H3c2 – Histone H3.2 in Mus musculus

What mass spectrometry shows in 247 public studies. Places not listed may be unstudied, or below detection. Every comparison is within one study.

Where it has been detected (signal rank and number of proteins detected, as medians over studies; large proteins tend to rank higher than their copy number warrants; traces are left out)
• GT1-7 cells  no. 1 of 4200 (1 study)
• bone marrow pro/pre-B cells  no. 2 of 4200 (1 study)
• kidney glomerulus  no. 3 of 8800 (1 study)
• thoracic aorta  no. 3 of 7900 (1 study)
• neural retina  no. 3 of 6200 (2 studies, 2 to 4)
• ileum  no. 3 of 6100 (1 study)
• LSK hematopoietic stem and progenitor cells  no. 2 of 1500 (1 study)
• B cells  no. 4 of 6000 (1 study)
• distal colon  no. 4 of 6000 (1 study)
• proximal colon  no. 4 of 5900 (1 study)
• splenic marginal zone B cells  no. 4 of 4900 (1 study)
• marginal zone B cells  no. 4 of 4900 (1 study)
• CD4+ T cells  no. 5 of 5900 (6 studies, 1 to 420)
• naive CD8+ T cells  no. 4 of 4700 (2 studies, 4 to 5)
• preosteoclasts  no. 5 of 5600 (1 study)
• immortalized bone marrow-derived macrophages  no. 4 of 3500 (3 studies, 4 to 120)
• kidney tubules  no. 6 of 6600 (1 study)
• bone marrow monocytes  no. 5 of 4100 (1 study)
• lung neutrophils  no. 6 of 4000 (2 studies, 5 to 6)
• bone marrow-derived dendritic cells  no. 5 of 3200 (1 study)
• bone marrow neutrophils  no. 6 of 3800 (2 studies, 4 to 9)
• cortical cultures (Mus musculus with Human alphaherpesvirus 1)  no. 7 of 4100 (1 study)
• bone marrow  no. 4 of 1700 (2 studies, 3 to 6)
• spleen  no. 9 of 6100 (5 studies, 3 to 3400)
• glomerulus  no. 8 of 4200 (3 studies, 8 to 240)
• mIMCD-3 cells  no. 9 of 4700 (1 study)
• Pfa1 embryonic fibroblasts  no. 6 of 1900 (1 study)
• splenic CD4+ T cells  no. 6 of 1700 (1 study)
• cortical cultures  no. 10 of 4200 (1 study)
• retinal progenitor cells  no. 11 of 4700 (1 study)
• fetal liver HSPCs  no. 10 of 3800 (1 study)
• LM3 cells  no. 13 of 5800 (1 study)
• CD8+ T cells  no. 11 of 3600 (8 studies, middle half 7 to 100)
• fibroblasts  no. 14 of 4800 (1 study)
• pancreatic epithelial cells  no. 15 of 5400 (1 study)
• RIL-175 cells  no. 9 of 1900 (1 study)
• head  no. 19 of 5800 (1 study)
• 3T3-L1 adipocytes  no. 12 of 2200 (1 study)
• Hoxb8-derived macrophages  no. 18 of 4300 (1 study)
• gastruloids  no. 20 of 5000 (1 study)
• spinal cord stem cell cultures  no. 25 of 7700 (1 study)
• Hoxb8-derived neutrophils  no. 18 of 3900 (1 study)
• brainstem  no. 17 of 3300 (1 study)
• primary neurons  no. 9 of 900 (1 study)
• AML cells  no. 24 of 5600 (1 study)
• embryonic stem cells  no. 25 of 4800 (14 studies, middle half 5 to 56)
• pancreatic cancer organoids  no. 26 of 5100 (1 study)
• bone marrow-derived macrophages (Mus musculus with Mycobacterium avium)  no. 17 of 2100 (1 study)
• Hepa 1-6 cells  no. 37 of 7800 (1 study)
• forepaw  no. 25 of 3500 (1 study)
• NIH-3T3 cells  no. 26 of 3400 (6 studies, 6 to 3900)
• back skin  no. 27 of 3600 (1 study)
• spermatogonia  no. 31 of 4600 (1 study)
• osteoclasts  no. 27 of 3400 (1 study)
• preMegE bone marrow progenitors  no. 36 of 4200 (1 study)
• lymph node T cells  no. 50 of 7000 (1 study)
• preCFU-E bone marrow progenitors  no. 41 of 4400 (1 study)
• embryonic fibroblasts  no. 42 of 4100 (11 studies, middle half 10 to 320)
• neural stem cells  no. 40 of 3600 (2 studies, 26 to 54)
• Ba/F3 cells  no. 53 of 4900 (3 studies, 44 to 93)
• cornea (Mus musculus with Homo sapiens)  no. 22 of 830 (1 study)
• cornea  no. 24 of 880 (1 study)
• superior mesenteric artery  no. 41 of 2400 (1 study)
• embryo  no. 68 of 5700 (1 study)
• Hoxb8 progenitor cells  no. 71 of 4800 (1 study)
• cortical GFP-negative cells  no. 71 of 4700 (1 study)
• Th2 cells  no. 100 of 7200 (1 study)
• testis  no. 93 of 5200 (3 studies, 20 to 410)
• colon  no. 86 of 3700 (4 studies, 19 to 1700)
• monocytic MDSCs  no. 64 of 1900 (1 study)
• Purkinje cells  no. 79 of 2600 (1 study)
• colon (Mus musculus with Citrobacter rodentium)  no. 120 of 4700 (1 study)
• triceps brachii muscle  no. 82 of 2000 (1 study)
• bone marrow-derived macrophages  no. 150 of 6200 (5 studies, 17 to 4200)
• PMJ2-R cells  no. 37 of 370 (1 study)
• LLC cells  no. 150 of 5500 (1 study)
• intestinal organoids  no. 160 of 5300 (2 studies, 6 to 320)
• embryonic cerebral cortex  no. 190 of 6200 (2 studies, 120 to 260)
• synovial fluid  no. 120 of 2000 (1 study)
• pulmonary artery smooth muscle cells  no. 130 of 2200 (1 study)
• myeloid-derived suppressor cells  no. 54 of 340 (1 study)
• colon epithelial cells  no. 210 of 4700 (4 studies, 10 to 610)
• B16 cells  no. 250 of 5600 (1 study)
• bEnd.3 cells  no. 310 of 5600 (1 study)
• cardiac endothelial cells  no. 190 of 2100 (1 study)
• neocortex  no. 300 of 5100 (1 study)
• tendon  no. 65 of 210 (1 study)
• cecum  no. 290 of 4200 (1 study)
• kidney (Mus musculus with Mouse kidney parvovirus)  no. 210 of 2100 (1 study)
• kidney medullary cells  no. 310 of 4200 (1 study)
• cortico-hippocampal neurons  no. 320 of 3800 (1 study)
• CLU177 cells  no. 350 of 4100 (1 study)
• gastric epithelial cells  no. 380 of 4400 (1 study)
• cortical thymic epithelial cells  no. 330 of 2900 (1 study)
• lymph node fibroblastic reticular cells  no. 360 of 2800 (1 study)
• E0771 cells  no. 540 of 6000 (1 study)
• ovary  no. 550 of 5900 (1 study)
• mixed forebrain culture  no. 430 of 3300 (1 study)
• hippocampal graft (Homo sapiens with Mus musculus)  no. 660 of 7600 (1 study)
• motor cortex  no. 370 of 2100 (1 study)
• skeletal muscle fibers  no. 350 of 1800 (1 study)
• liver endothelial cells  no. 640 of 4100 (1 study)
• alveolar macrophages  no. 680 of 4000 (1 study)
• brain endothelial cells  no. 790 of 3700 (2 studies, 620 to 960)
• lineage-negative bone marrow cells  no. 860 of 4000 (1 study)
• activated B cells  no. 1200 of 7800 (2 studies, 650 to 1800)
• heart left ventricle  no. 820 of 3500 (2 studies, 810 to 820)
• kidney cortex  no. 590 of 1700 (1 study)
• small cell lung cancer cells  no. 1100 of 5700 (1 study)
• hepatocytes  no. 1500 of 7600 (3 studies, 760 to 5400)
• pancreatic islets  no. 1400 of 7000 (4 studies, 71 to 2200)
• intestinal crypt (Paneth cell-enriched)  no. 570 of 1000 (1 study)
• Hoxb8-FL cells  no. 950 of 2600 (1 study)
• blood plasma  no. 580 of 960 (1 study)
• spinal cord  no. 1700 of 5300 (2 studies, 20 to 3400)
• skin fibroblasts  no. 1800 of 5400 (1 study)
• quadriceps muscle  no. 1700 of 4000 (1 study)
• nucleus accumbens  no. 1600 of 3600 (2 studies, 580 to 2600)
• hypothalamus  no. 1600 of 3200 (2 studies, 84 to 3100)
• Th17 cells  no. 1700 of 3100 (1 study)
• Y1 cells  no. 1900 of 3400 (1 study)
• right ventricle  no. 2400 of 4900 (1 study)
• lung tumor  no. 2600 of 5500 (1 study)
• cytotoxic T cells  no. 3000 of 6800 (3 studies, 160 to 3400)
• C2C12 myotubes  no. 3000 of 5400 (2 studies, 2100 to 3900)
• diaphragm  no. 4000 of 6100 (1 study)
• embryo head  no. 4800 of 7400 (1 study)

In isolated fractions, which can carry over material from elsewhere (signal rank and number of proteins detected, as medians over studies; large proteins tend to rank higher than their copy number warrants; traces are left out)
• GT1-7 cells, mitochondria  no. 4 of 3400 (1 study)
• embryonic stem cells, mitotic chromosomes  no. 7 of 3100 (1 study)
• embryonic stem cells, acid-extracted histones  no. 7 of 1200 (1 study)
• embryonic fibroblasts, chromatin gradient fraction 4  no. 11 of 1900 (1 study)
• GT1-7 cells, light organelle pellet  no. 16 of 3500 (1 study)
• embryonic fibroblasts, chromatin gradient fraction 5  no. 10 of 570 (1 study)
• MIN6 cells, extracellular vesicles  no. 14 of 1100 (1 study)
• cortical cultures, culture medium (Mus musculus with Human alphaherpesvirus 1)  no. 24 of 2600 (1 study)
• cortical cultures, culture medium  no. 25 of 2500 (1 study)
• AML12 cells, extracellular vesicles  no. 8 of 240 (1 study)
• mast cell intracellular traps, secretome  no. 13 of 440 (1 study)
• cultured cancer cell lines, extracellular vesicles  no. 25 of 1400 (1 study)
• embryonic fibroblasts, chromatin gradient fraction 3  no. 24 of 990 (1 study)
• pancreas, soluble fraction  no. 52 of 4000 (1 study)
• iKras PDAC cells, OOPS organic phase  no. 58 of 2600 (1 study)
• skeletal muscle, insoluble fraction  no. 56 of 1800 (1 study)
• cerebellum, synaptic membranes  no. 83 of 3000 (1 study)
• liver, pericentric heterochromatin  no. 72 of 2100 (1 study)
• Melan-a cells, culture medium  no. 48 of 850 (1 study)
• mast cells, secretome  no. 31 of 340 (1 study)
• embryonic fibroblasts, chromatin gradient fraction 2  no. 74 of 1900 (1 study)
• Tm1 cells, culture medium  no. 61 of 940 (1 study)
• embryonic stem cells, nucleus  no. 150 of 4200 (3 studies, 2 to 230)
• brain, pericentric heterochromatin  no. 130 of 2800 (1 study)
• bone marrow, cytoplasm  no. 230 of 8000 (1 study)
• 67NR cells, extracellular vesicles  no. 62 of 510 (1 study)
• striatum, synaptic membranes  no. 160 of 3000 (1 study)
• bone marrow-derived dendritic cells, phagosomes  no. 150 of 2300 (1 study)
• inferior colliculus, synaptosome-enriched P2 fraction  no. 230 of 4700 (1 study)
• bone marrow-derived macrophages, extracellular vesicles  no. 98 of 830 (1 study)
• cortical neurons, axons  no. 120 of 1100 (1 study)
• 4T1 cells, extracellular vesicles  no. 130 of 1100 (1 study)
• iKras PDAC cells, RNA-bound proteins (OOPS interface)  no. 190 of 2200 (1 study)
• brain, RNA-bound proteins (XRNAX)  no. 120 of 670 (1 study)
• brain, synaptoneurosomes  no. 310 of 4300 (1 study)
• heart, membranes  no. 340 of 4900 (1 study)
• embryonic stem cells, nuclear extract  no. 260 of 2700 (1 study)
• embryonic stem cells, cytosol  no. 370 of 3300 (1 study)
• B16-F10 cells, protein aggregates  no. 270 of 1400 (1 study)
• prefrontal cortex, synaptic membranes  no. 440 of 3100 (1 study)
• hippocampus, synaptic membranes  no. 440 of 2900 (1 study)
• skeletal muscle, myofibrillar fraction  no. 280 of 1100 (1 study)
• neocortex, polysomes  no. 390 of 2000 (1 study)
• brain, nucleus  no. 540 of 3100 (1 study)
• E0771 LM2 cells, plasma membrane  no. 720 of 3300 (1 study)
• brain endothelial cells, culture medium  no. 580 of 2000 (1 study)
• brain microvessels, microvascular fragments  no. 2700 of 9100 (1 study)

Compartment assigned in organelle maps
• nucleus  liver, RAW264.7 cells
• nuclear chromatin  E14TG2a cells
• chromatin  E14TG2a cells

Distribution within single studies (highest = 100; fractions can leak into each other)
• fractions of neural stem cells: nucleus 100, whole 8, cytosol 8
• fractions of 4T1 cells: small extracellular vesicles 100, blebbisomes 66, large extracellular vesicles 28, 2800 g pellet 22, down to motile vesicles 11

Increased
• rapamycin vs no rapamycin, both with anti-IgM + anti-CD40 + IL-4 — primary B cells from mouse lymph nodes, activated in culture — 2.3× (n=3)
• LPS (48 h) vs unchallenged, wild type mice — bronchoalveolar lavage fluid of mice — 11×
• Usp30 knockout vs wild type, IL-2 maintained — in vitro activated cytotoxic T lymphocytes from mouse, maintained in IL-2 — 3.2× (n=4)
• Usp30 knockout vs wild type, both restimulated with anti-CD3 for 4.5 h plus cycloheximide — in vitro activated cytotoxic T lymphocytes from mouse, maintained in IL-2 — 3.4× (n=4)
• 48 h of epiblast-like cell induction vs untreated — mouse embryonic stem cells (E14TG2a) differentiated towards epiblast-like cells — 3.4× (n=4)
• 72 h of epiblast-like cell induction vs untreated — mouse embryonic stem cells (E14TG2a) differentiated towards epiblast-like cells — 2.2× (n=4)
• mTOR inhibitor (12 h) vs untreated — mouse E14 embryonic stem cells — 1.8× (n=3)
• 48 h vs 0 h — mouse embryonic stem cell-derived gastruloids — 1.6× (n=3)
• 72 h vs 0 h — mouse embryonic stem cell-derived gastruloids — 2× (n=3)
• 96 h vs 0 h — mouse embryonic stem cell-derived gastruloids — 2.3× (n=3)
• 120 h vs 0 h — mouse embryonic stem cell-derived gastruloids — 2.7× (n=3)
• day 4 neutrophils vs day 0 progenitors, control cells — neutrophils differentiated from mouse Hoxb8 cells for 4 days vs mouse Hoxb8 cell-derived progenitors, before differentiation — 6× (n=3)
• high-fat diet, L-NAME and chronic hypoxia vs standard chow diet — left ventricle of adult mice — 2.1× (n=5)
• chronic hypoxia added to high-fat diet and L-NAME vs high-fat diet and L-NAME alone — left ventricle of adult mice — 2.1× (n=5)
• Apc/Smad4 intestinal cancer cachexia vs wild-type littermates, females — liver of C57BL/6N-background mice — 1.4× (n=2)
• Apc/Smad4 intestinal cancer cachexia vs wild-type littermates, males — liver of C57BL/6N-background mice — 1.3× (n=2)
• NRF1 knockout vs control — liver of adult C57BL/6 mice — 2.2× (n=12)
• Pkp2 conditional knockout vs control — right ventricle of mice — 1.3× (n=5)
• high-fat diet, L-NAME and chronic hypoxia vs standard chow diet — right ventricle of adult mice — 3.2× (n=4)
• chronic hypoxia vs standard chow diet (normoxia) — right ventricle of adult mice — 2× (n=4)
• chronic hypoxia added to high-fat diet and L-NAME vs high-fat diet and L-NAME alone — right ventricle of adult mice — 2.9× (n=5)

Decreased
• Lactobacillus reuteri lysate vs untreated, day 8 of differentiation — 3T3-L1 adipocytes differentiated in culture — 2.6× (n=4)
• LPS + IL-4 stimulation vs naive — primary B cells from mouse lymph nodes, activated in culture — 2.9× (n=3)
• anti-CD40 (40 h) vs naive — B cells purified from lymph nodes of adult C57BL/6 mice — 6× (n=3)
• anti-CD40 + IL-4 (40 h) vs naive — B cells purified from lymph nodes of adult C57BL/6 mice — 3.3× (n=3)
• anti-IgM (40 h) vs naive — B cells purified from lymph nodes of adult C57BL/6 mice — 190× (n=3)
• anti-IgM + anti-CD40 (40 h) vs naive — B cells purified from lymph nodes of adult C57BL/6 mice — 140× (n=3); this study has 2 more such comparisons
• leukemia with heterozygous mutant IL7R vs control pro/pre-B cells — sorted CD45-intermediate B220-intermediate IgM-negative pro- and pre-B cell precursors from bone marrow of mice — 1.7× (n=3)
• leukemia with homozygous mutant IL7R vs control pro/pre-B cells — sorted CD45-intermediate B220-intermediate IgM-negative pro- and pre-B cell precursors from bone marrow of mice — 1.9× (n=3)
• 12 weeks high-fat diet vs chow diet, in wild type — brown adipose tissue of mice — 1.5× (n=4)
• bleomycin vs saline, in Vcan heterozygous mice — lung tissue of mice — 5× (n=3)
• p38a deletion (4-hydroxytamoxifen) vs ethanol vehicle — mouse mammary tumour cells with a conditional p38a (Mapk14) allele, SILAC-labelled cultures — 1.7× (n=7)
• 24 h activation with anti-CD3/CD28 vs resting, young mice — naive CD4+ T cells purified from spleens of mice — 2× (n=3)
• valinomycin vs vehicle — mouse NIH-3T3 fibroblasts — 13× (n=3)
• beta-cell Atg7 knockout vs littermate control — islets of Langerhans from young adult mice — 1.3× (n=3)
• PKC-alpha knockout vs wild type, both treated with PMA — retinas of adult mice treated ex vivo with phorbol ester (PMA) — 1.6× (n=4)
• activated (CD11a-positive) vs control (CD11a-negative) CD4+ T cells, in P2rx7 knockout mice — flow-sorted splenic CD4+ T cells from Plasmodium chabaudi-infected mice at day 6 of infection — 1.9× (n=3)

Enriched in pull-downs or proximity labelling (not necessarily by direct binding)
• anti-RBM5 rabbit antibody pull-down vs no-antibody control, wild type — brain tissue of wild-type and R6/2 Huntington's disease model mice, co-immunoprecipitation — 3.6× (n=4)
• IRSp53-GFP pull-down vs GFP alone, both untreated — anti-GFP pull-downs from mouse CAD cells — quantified only in IRSp53 untreated (n=5)
• EdU pulse vs DMSO control, harvested immediately — streptavidin pull-downs of EdU-labelled DNA-bound proteins from murine polyomavirus-infected C57 mouse embryonic fibroblasts — 4.4× (n=5)
• EdU pulse-chase (2 h) vs DMSO control with 2 h chase — streptavidin pull-downs of EdU-labelled DNA-bound proteins from murine polyomavirus-infected C57 mouse embryonic fibroblasts — 5.8× (n=5)
• Mta3-FLAG pull-down vs untagged control pull-down — anti-FLAG pull-downs from nuclear extracts of mouse E14 embryonic stem cells — 2.4× (n=3, technical repeats)
• flow-sorted mitotic chromosomes vs mitotic lysate pellet — mitotic lysate pellet of metaphase-arrested mouse E14Tg2a embryonic stem cells — 9.8× (n=3)
• SNF2H IP in wild-type cells vs mock IP in Snf2h knockout cells — anti-SNF2H pull-downs from mouse embryonic stem cells — 2.5× (n=3)
• ADNP-Avi-3xFLAG pull-down vs untagged control — streptavidin pull-downs from mouse embryonic stem cells — 6.1× (n=3)
• ADNP-FKBP-3xFLAG-Avi pull-down vs untagged parental control — streptavidin pull-downs from mouse embryonic stem cells — 2.7× (n=3)
• anti-TPR IP vs control rabbit serum IP — immunoprecipitates from wild-type E16.5 foetal testes of mice — 3.4× (n=3)
• pSer2-RNAPII pull-down vs IgG control — anti-pSer2-RNAPII immunoprecipitates from mouse embryonic fibroblasts vs anti-IgG control immunoprecipitates from mouse embryonic fibroblasts — 2.4× (n=3)
• double-stranded ISD vs single-stranded ISD DNA — nucleic acid affinity pull-downs from lysates of mouse RAW 264.7 macrophages — quantified only in dsISD DNA (n=4)
• 5' cap1 ssRNA vs 5' hydroxyl ssRNA — nucleic acid affinity pull-downs from lysates of mouse RAW 264.7 macrophages — 4.6× (n=4)
• wild-type Cplx4 peptide pull-down vs SNARE-binding-deficient mutant Cplx4 peptide pull-down — Cplx4 peptide affinity purifications from detergent extracts of adult mouse retina — 5.6× (n=6, technical repeats)
• KLF5 antibody pull-down vs IgG control — anti-KLF5 and control IgG immunoprecipitations from mouse trophoblast stem cells — 12× (n=3)

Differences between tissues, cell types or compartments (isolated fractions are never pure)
• MoVes vs small EVs — extracellular vesicles from mouse 4T1 breast cancer cells — 7.4× lower (n=3)
• MoVes vs large EVs — extracellular vesicles from mouse 4T1 breast cancer cells — 2.8× lower (n=3)
• MDVs vs parental mitochondria, PINK1 wild-type — Mus musculus brain — 9.4× higher (n=3)
• MDVs vs parental mitochondria, PINK1 knockout — Mus musculus brain — 8.4× higher (n=3)
• cerebellum vs hippocampus, males — Mus musculus synaptic membranes — 2.2× higher (n=4)
• GFP-positive interneurons vs GFP-negative cells, both sham — Mus musculus — 2.4× higher (n=6)
• crypt region (Paneth cell-enriched) vs smooth muscle — laser-capture microdissected regions of mouse small intestine — 3.6× higher (n=3)
• Lgr5-high cells vs Lgr5-low cells — Mus musculus — 2.2× lower (n=12)
• pericentric heterochromatin vs whole nuclei, liver — Mus musculus liver — 38× higher (n=3)
• nucleus vs whole cell input — mouse neural stem cells — 13× higher (n=4)
• nucleus vs cytosol — mouse neural stem cells — 13× higher (n=4)

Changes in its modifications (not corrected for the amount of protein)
• S29 phosphorylation (P84228): HBSS starvation (1 h) vs fed DMEM, in ULK1-re-expressing cells — ULK1/ULK2 double knockout mouse embryonic fibroblasts — 2.5× lower (n=5)
• Y42 phosphotyrosine (P84228): Fgfr2 lacking exon 18 vs full-length Fgfr2 — mouse NMuMG mammary epithelial cells stably expressing the indicated construct — 4.2× lower (n=3)